**Cer 40:3;O2**

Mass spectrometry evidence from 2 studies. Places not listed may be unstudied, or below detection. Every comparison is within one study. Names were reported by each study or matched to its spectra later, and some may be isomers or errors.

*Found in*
- subcutaneous adipose tissue (Homo sapiens); 1 study
- visceral adipose tissue (Homo sapiens); 1 study
- blood plasma (Homo sapiens); 1 study

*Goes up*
- subcutaneous white adipose tissue pools from humans; obese vs lean, subcutaneous depot: 2.9× (n=3)
- visceral white adipose tissue pools from humans; obese vs lean, visceral depot: 4.3× (n=3)